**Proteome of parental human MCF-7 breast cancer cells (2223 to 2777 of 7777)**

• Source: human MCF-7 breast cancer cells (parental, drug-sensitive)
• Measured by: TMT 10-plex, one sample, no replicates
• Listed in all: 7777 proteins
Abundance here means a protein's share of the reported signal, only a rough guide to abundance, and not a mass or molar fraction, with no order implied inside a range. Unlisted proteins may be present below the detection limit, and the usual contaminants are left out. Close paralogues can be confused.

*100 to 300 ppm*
• BAIAP2 [Q9UQB8]
• CHCHD2 [Q9Y6H1]
• DNAJC1 [Q96KC8]
• ELOVL2 [Q9NXB9]
• IRF2BP1 [Q8IU81]
• NHERF2 [Q15599]
• PFAS [O15067]
• PICALM [Q13492]
• PTPA [A0A804CD06]
• SPOUT1 [Q5T280]
• STAMBP [A0A804HIJ2]
• TIMM9 [Q9Y5J7]
• TOMM20 [Q15388]
• VKORC1L1 [A0A3B3ISV4]
• VMA12 [Q8N511]

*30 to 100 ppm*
• A0A1W2PRB8 (Cofactor required for Sp1 transcriptional activation subunit 6)
• AACS [Q86V21]
• AATF [A0A7P0T868]
• ABCB6 [Q9NP58]
• ABCC5 [O15440]
• ABCD1 [P33897]
• ABCF3 [Q9NUQ8]
• ABHD16A [A0A0G2JJD3]
• ACBD3 [Q9H3P7]
• ACOT7 [O00154]
• ACOT9 [Q9Y305]
• ACTBL2 [Q562R1]
• ACTN2 [P35609]
• ADAM10 [O14672]
• ADAM15 [Q13444]
• ADSS2 [P30520]
• AFG2A [Q8NB90]
• AGO2 [Q9UKV8]
• AK1 [P00568]
• AKAP13 [Q12802]
• AKAP17A [Q02040]
• AKR7A2 [O43488]
• ALDH16A1 [Q8IZ83]
• ALG2 [Q9H553]
• ALG5 [Q9Y673]
• AMPD2 [Q01433]
• ANAPC1 [Q9H1A4]
• ANAPC7 [Q9UJX3]
• ANKHD1 [Q8IWZ3]
• ANKLE2 [Q86XL3]
• ANKRD50 [Q9ULJ7]
• AP3M1 [Q9Y2T2]
• APOL2 [J3KQL8]
• APOOL [Q6UXV4]
• ARFGAP1 [Q8N6T3]
• ARHGAP1 [Q07960]
• ARHGAP35 [Q9NRY4]
• ARHGEF2 [V9GYM8]
• ARID4A [P29374]
• ARID4B [Q4LE39]
• ARL1 [F8VYN9]
• ARL8B [Q9NVJ2]
• ARMC6 [Q6NXE6]
• ARMCX3 [Q9UH62]
• ARPC5 [O15511]
• ARPC5L [Q9BPX5]
• ATAD2B [Q9ULI0]
• ATF1 [P18846]
• ATL2 [Q8NHH9]
• ATP11C [A0A067XG54]
• ATP6AP1 [Q15904]
• ATP6V0A1 [Q93050]
• ATP6V0A2 [Q9Y487]
• ATP6V1B2 [P21281]
• ATP8B1 [O43520]
• ATXN10 [Q9UBB4]
• BAZ2A [J3KPG5]
• BCCIP [Q9P287]
• BCS1L [Q9Y276]
• BIRC6 [Q9NR09]
• BPHL [Q86WA6]
• BRD1 [O95696]
• BRPF1 [A0A804HIN1]
• CAMK2D [E9PBG7]
• CAMLG [P49069]
• CAPN2 [P17655]
• CAPZA2 [P47755]
• CARM1 [Q86X55]
• CCDC12 [J3KR35]
• CCDC137 [Q6PK04]
• CCDC175 [P0C221]
• CCDC51 [Q96ER9]
• CCDC90B [Q9GZT6]
• CCNB1 [P14635]
• CD2AP [Q9Y5K6]
• CD2BP2 [O95400]
• CD46 [P15529]
• CD81 [E9PRJ8]
• CDC16 [Q13042]
• CDK2 [P24941]
• CDV3 [Q9UKY7]
• CENPF [P49454]
• CEP170 [Q5SW79]
• CGAS [Q8N884]
• CHAF1A [Q13111]
• CHD1L [Q86WJ1]
• CHMP5 [Q9NZZ3]
• CIRBP [Q14011]
• CMBL [Q96DG6]
• COG3 [Q96JB2]
• COG5 [Q9UP83]
• COG7 [P83436]
• COPE [O14579]
• COPS2 [P61201]
• COPS3 [Q9UNS2]
• COQ5 [Q5HYK3]
• COQ8B [Q96D53]
• CORO1A [P31146]
• COX15 [Q7KZN9]
• COX7A2L [O14548]
• COX7B [P24311]
• CPOX [P36551]
• CRK [P46108]
• CRKL [P46109]
• CROT [Q9UKG9]
• CSK [P41240]
• CSTB [P04080]
• CSTF2 [P33240]
• CSTF2T [Q9H0L4]
• CTPS2 [Q9NRF8]
• CTSA [P10619]
• CWC15 [Q9P013]
• CWC27 [Q6UX04]
• D2HGDH [Q8N465]
• DAD1 [F5GXX5]
• DCTPP1 [Q9H773]
• DDAH1 [O94760]
• DDX49 [Q9Y6V7]
• DDX52 [Q9Y2R4]
• DDX55 [Q8NHQ9]
• DENR [O43583]
• DHRS1 [Q96LJ7]
• DHX40 [Q8IX18]
• DICER1 [Q9UPY3]
• DIMT1 [Q9UNQ2]
• DNAJB12 [Q9NXW2]
• DNAJB6 [O75190]
• DNAJC10 [A0A7P0TAQ9]
• DNAJC15 [Q9Y5T4]
• DNAJC5 [Q9H3Z4]
• DNASE2 [O00115]
• DOP1B [Q9Y3R5]
• DPF2 [J3KMZ8]
• DPP7 [Q9UHL4]
• DTD1 [Q8TEA8]
• EFHD2 [Q96C19]
• EFL1 [Q7Z2Z2]
• EIF2B3 [Q9NR50]
• EIF4E [D6RBW1]
• ELOC [Q15369]
• ELOVL1 [Q9BW60]
• ENO2 [P09104]
• ENPP1 [P22413]
• EP400 [Q96L91]
• EPHB4 [Q96L35]
• EPS15 [P42566]
• ERAP1 [Q9NZ08]
• ERBB2 [P04626]
• ERC1 [X6RLX0]
• ERCC2 [P18074]
• ERCC3 [P19447]
• ERG28 [Q9UKR5]
• EXOC2 [Q96KP1]
• EXOC3 [O60645]
• EXOSC2 [Q13868]
• EXOSC8 [Q96B26]
• FAAH [O00519]
• FAHD1 [Q6P587]
• FAM50A [Q14320]
• FAM83B [Q5T0W9]
• FAM91A1 [Q658Y4]
• FAM98B [Q52LJ0]
• FARS2 [A0A3B3ITR6]
• FDPS [P14324]
• FERMT2 [Q96AC1]
• FHL2 [Q14192]
• FIP1L1 [Q6UN15]
• FIS1 [Q9Y3D6]
• FKBP11 [F8VU90]
• FOXK1 [P85037]
• FOXRED1 [Q96CU9]
• FREM2 [Q5SZK8]
• FXR2 [P51116]
• G3BP2 [Q9UN86]
• GAN [Q9H2C0]
• GATA3 [P23771]
• GATAD2B [Q8WXI9]
• GATB [O75879]
• GCC1 [Q96CN9]
• GEMIN4 [I3L2C7]
• GIPC1 [O14908]
• GLYR1 [Q49A26]
• GMDS [O60547]
• GNA11 [P29992]
• GNL1 [P36915]
• GNL3L [Q9NVN8]
• GNPDA1 [P46926]
• GNPNAT1 [Q96EK6]
• GOLGA1 [Q92805]
• GOLIM4 [O00461]
• GOLPH3 [Q9H4A6]
• GOPC [Q9HD26]
• GPS1 [Q13098]
• GPX4 [A0A087WT12]
• GRHPR [Q9UBQ7]
• GSK3A [P49840]
• GSTZ1 [G3V5T0]
• GTF2F1 [P35269]
• GTF3C2 [Q8WUA4]
• GTPBP10 [A4D1E9]
• GYG1 [P46976]
• H2AC21 [Q8IUE6]
• HACD2 [Q6Y1H2]
• HAT1 [O14929]
• HAX1 [O00165]
• HDHD3 [Q9BSH5]
• HDHD5 [Q9BXW7]
• HEATR5B [Q9P2D3]
• HECTD1 [Q9ULT8]
• HEXIM1 [O94992]
• HIP1 [O00291]
• HMCES [Q96FZ2]
• HMG20A [Q9NP66]
• HMGCS1 [Q01581]
• HOOK1 [Q9UJC3]
• HSPA14 [Q0VDF9]
• HSPA2 [P54652]
• HSPB8 [Q9UJY1]
• HSPBP1 [Q9NZL4]
• HSPG2 [P98160]
• HTRA2 [O43464]
• IBA57 [Q5T440]
• ICAM1 [P05362]
• IDH3G [P51553]
• IDI1 [Q13907]
• ILK [A0A0A0MTH3]
• INCENP [Q9NQS7]
• INTS10 [Q9NVR2]
• INTS13 [Q9NVM9]
• IST1 [P53990]
• ISYNA1 [Q9NPH2]
• ITGA3 [P26006]
• ITPR2 [Q14571]
• ITSN2 [Q9NZM3]
• JAK1 [P23458]
• JPT2 [Q9H910]
• KAT7 [O95251]
• KIF20A [O95235]
• KIFBP [A0A1B0GUA3]
• KLC2 [Q9H0B6]
• KNTC1 [P50748]
• LACTB2 [Q53H82]
• LAMP2 [P13473]
• LAMTOR1 [Q6IAA8]
• LCLAT1 [Q6UWP7]
• LDAH [B5MDU6]
• LGALS8 [O00214]
• LIN7C [Q9NUP9]
• LLPH [Q9BRT6]
• LPCAT1 [Q8NF37]
• LRATD2 [Q96KN1]
• LRRC40 [Q9H9A6]
• LRWD1 [Q9UFC0]
• LSM4 [V9GZ56]
• LSR [Q86X29]
• LUC7L [Q9NQ29]
• LUZP1 [Q86V48]
• LYPLA2 [O95372]
• M6PR [P20645]
• MACO1 [Q8N5G2]
• MAN1A2 [O60476]
• MAOB [P27338]
• MARS2 [Q96GW9]
• MAVS [Q7Z434]
• MBD2 [Q9UBB5]
• MBD3 [O95983]
• MCAM [P43121]
• MCM3AP [O60318]
• MCMBP [Q9BTE3]
• ME2 [P23368]
• MECR [Q9BV79]
• MED1 [Q15648]
• MED16 [Q9Y2X0]
• MEN1 [A0A5F9ZHS3]
• METAP2 [F8VQZ7]
• METTL3 [Q86U44]
• MFN1 [Q8IWA4]
• MICU1 [Q9BPX6]
• MMAB [Q96EY8]
• MMGT1 [Q8N4V1]
• MOCS3 [O95396]
• MON2 [Q7Z3U7]
• MORF4L1 [B3KTM8]
• MPHOSPH8 [Q99549]
• MPP7 [Q5T2T1]
• MRPL45 [A0A087X2D5]
• MRPL46 [Q9H2W6]
• MRPL49 [Q13405]
• MRPL50 [Q8N5N7]
• MRPL53 [Q96EL3]
• MRPS10 [P82664]
• MRPS16 [Q9Y3D3]
• MRPS21 [P82921]
• MRPS28 [Q9Y2Q9]
• MRRF [Q96E11]
• MSRB2 [Q9Y3D2]
• MVD [P53602]
• MYG1 [Q9HB07]
• NAA10 [P41227]
• NACC1 [Q96RE7]
• NADK2 [Q4G0N4]
• NAGLU [P54802]
• NCAPG [Q9BPX3]
• NCAPH [E9PHA2]
• NCBP2 [P52298]
• NCSTN [Q92542]
• NDC1 [Q9BTX1]
• NDUFA12 [Q9UI09]
• NDUFA6 [A0A2Y9D025]
• NDUFAF1 [Q9Y375]
• NDUFAF7 [Q7L592]
• NDUFB11 [Q9NX14]
• NDUFB3 [O43676]
• NDUFB9 [Q9Y6M9]
• NDUFS4 [O43181]
• NDUFS5 [O43920]
• NDUFS7 [F5H5N1]
• NDUFS8 [O00217]
• NEDD8-MDP1 [E9PL57]
• NELFA [A0A0C4DFX9]
• NELFCD [X6RLT1]
• NFIC [P08651]
• NFXL1 [Q6ZNB6]
• NIP7 [Q9Y221]
• NIPSNAP3A [Q9UFN0]
• NME3 [Q13232]
• NOM1 [Q5C9Z4]
• NOP53 [Q9NZM5]
• NOSIP [Q9Y314]
• NPTN [Q9Y639]
• NRAS [P01111]
• NSD3 [Q9BZ95]
• NUP35 [Q8NFH5]
• OCLN [A0A0G2JMZ8]
• ODR4 [Q5SWX8]
• OGFR [Q9NZT2]
• ORC5 [O43913]
• OTUB1 [J3KR44]
• OXSR1 [O95747]
• P4HA2 [O15460]
• PAFAH1B3 [Q15102]
• PAK4 [O96013]
• PALS1 [Q8N3R9]
• PBDC1 [Q9BVG4]
• PCNP [Q8WW12]
• PCNT [O95613]
• PDCD5 [O14737]
• PDIA5 [Q14554]
• PDLIM1 [O00151]
• PDLIM5 [Q96HC4]
• PECR [Q9BY49]
• PEF1 [Q9UBV8]
• PEX14 [O75381]
• PFDN4 [Q9NQP4]
• PFDN5 [Q99471]
• PGM1 [A0A3B3ITK7]
• PGM3 [O95394]
• PGP [A6NDG6]
• PHF14 [O94880]
• PHF2 [O75151]
• PHF3 [Q92576]
• PIGS [Q96S52]
• PIK3C2A [O00443]
• PITPNA [Q00169]
• PKN1 [Q16512]
• PLD3 [Q8IV08]
• PLOD1 [Q02809]
• PLXNA1 [Q9UIW2]
• PNPLA6 [A0A384DVU0]
• POFUT1 [Q9H488]
• POLR2H [C9JLU1]
• POLR3B [Q9NW08]
• PPFIA1 [Q13136]
• PPIC [P45877]
• PPIL2 [A0A7P0TA15]
• PPIL4 [Q8WUA2]
• PPM1A [P35813]
• PPP1CB [P62140]
• PPP1R8 [Q12972]
• PPP2R2A [P63151]
• PPP3R1 [F6U1T9]
• PPP4R2 [Q9NY27]
• PRKAG1 [P54619]
• PRORP [O15091]
• PRPS1 [B1ALA9]
• PRRC1 [Q96M27]
• PSAT1 [Q9Y617]
• PSMB6 [P28072]
• PSMD10 [B1AJY7]
• PSMD7 [P51665]
• PSMD8 [P48556]
• PSMD9 [F5H5V4]
• PTGR3 [Q8N4Q0]
• PTPMT1 [Q8WUK0]
• PUM1 [Q5T1Z8]
• PXN [P49023]
• PYM1 [Q9BRP8]
• RAB11FIP1 [Q6WKZ4]
• RAB12 [A0A3B3ITT1]
• RAB22A [Q9UL26]
• RAB25 [P57735]
• RAB3GAP1 [Q15042]
• RABGGTA [Q92696]
• RALB [P11234]
• RBM3 [P98179]
• RBM42 [Q9BTD8]
• RBM8A [Q9Y5S9]
• RDH13 [Q8NBN7]
• RELA [A0A087X0W8]
• RFC3 [P40938]
• RIGI [O95786]
• RIOX1 [Q9H6W3]
• RNASET2 [D6RHI9]
• ROCK1 [Q13464]
• RPF1 [Q9H9Y2]
• RPL38 [P63173]
• RPRD1A [Q96P16]
• RRAS2 [P62070]
• RREB1 [Q92766]
• RRP7A [Q9Y3A4]
• RSBN1 [Q5VWQ0]
• RSL24D1 [Q9UHA3]
• RSU1 [Q15404]
• RTF2 [A0A0A0MQR2]
• RTN4IP1 [Q8WWV3]
• RUSF1 [H3BSM7]
• S100A16 [Q96FQ6]
• S100A6 [P06703]
• SAP30BP [Q9UHR5]
• SCAF8 [Q9UPN6]
• SCARB1 [B7ZKQ9]
• SCYL1 [Q96KG9]
• SEC24A [O95486]
• SENP3 [Q9H4L4]
• SEPTIN8 [Q92599]
• SETX [Q7Z333]
• SF3B5 [Q9BWJ5]
• SGTA [A0A7I2V5Z3]
• SH3GL1 [Q99961]
• SKIC8 [Q9GZS3]
• SLC25A12 [O75746]
• SLC25A29 [Q8N8R3]
• SLC25A32 [Q9H2D1]
• SLC2A1 [P11166]
• SLC38A1 [Q9H2H9]
• SMARCA2 [P51531]
• SMC5 [Q8IY18]
• SMG8 [Q8ND04]
• SMS [P52788]
• SNAP23 [O00161]
• SNRPC [P09234]
• SNRPD1 [P62314]
• SNRPF [P62306]
• SNX3 [O60493]
• SPATA20 [A0A0U1RRL8]
• SPCS1 [A0A5F9YFS9]
• SPECC1L [Q69YQ0]
• SPTY2D1 [Q68D10]
• SQSTM1 [Q13501]
• SRGAP2 [O75044]
• SRPK2 [P78362]
• SRSF4 [Q08170]
• SSH3 [Q8TE77]
• STAG1 [Q8WVM7]
• STAT3 [P40763]
• STRN [O43815]
• STX7 [O15400]
• STXBP2 [Q15833]
• SUMF2 [Q8NBJ7]
• SUMO2 [P61956]
• SWAP70 [Q9UH65]
• SYAP1 [Q96A49]
• TAF2 [Q6P1X5]
• TAF4 [O00268]
• TAF6 [P49848]
• TAP1 [Q03518]
• TAP2 [Q03519]
• TASOR2 [A0A2R8YH03]
• TBC1D15 [Q8TC07]
• TBCB [A0A494C0X0]
• TBCC [Q15814]
• TBCD [J3KR97]
• TBK1 [A0A7I2V4W4]
• TCEAL4 [Q96EI5]
• TDRD7 [Q8NHU6]
• TELO2 [Q9Y4R8]
• TFG [Q92734]
• THBS1 [P07996]
• THOC6 [Q86W42]
• THOC7 [Q6I9Y2]
• THOP1 [P52888]
• TIMELESS [Q9UNS1]
• TIMMDC1 [Q9NPL8]
• TMF1 [P82094]
• TMLHE [Q9NVH6]
• TMX2 [Q9Y320]
• TNPO3 [Q9Y5L0]
• TOR1AIP2 [Q8NFQ8]
• TOX4 [O94842]
• TRIR [Q9BQ61]
• TRMT112 [Q9UI30]
• TRMT6 [Q9UJA5]
• TRPM4 [Q8TD43]
• TRPM7 [Q96QT4]
• TSPYL5 [Q86VY4]
• TTC19 [Q6DKK2]
• TTF1 [Q15361]
• TXLNG [Q9NUQ3]
• UBE2Z [Q9H832]
• UBE3A [Q05086]
• UBXN7 [O94888]
• UQCC2 [V5IRT4]
• USP24 [Q9UPU5]
• USP47 [Q96K76]
• UTP3 [Q9NQZ2]
• VAMP7 [P51809]
• VAV2 [P52735]
• VPS11 [A0A087WXL6]
• VPS29 [F8VXU5]
• VPS33B [Q9H267]
• VPS4A [Q9UN37]
• VPS4B [O75351]
• VTA1 [A0A087WY55]
• VTI1B [Q9UEU0]
• WASHC4 [Q2M389]
• WDR48 [Q8TAF3]
• WDR77 [Q9BQA1]
• WNK1 [F5GWT4]
• WTAP [Q15007]
• XXYLT1 [Q8NBI6]
• YIPF3 [Q9GZM5]
• ZC3H4 [Q9UPT8]
• ZCCHC8 [Q6NZY4]
• ZMYM3 [Q14202]
• ZMYM4 [Q5VZL5]
• ZNF326 [Q5BKZ1]
• ZNF622 [Q969S3]
• ZNF629 [Q9UEG4]
• ZRANB2 [O95218]
• ZW10 [O43264]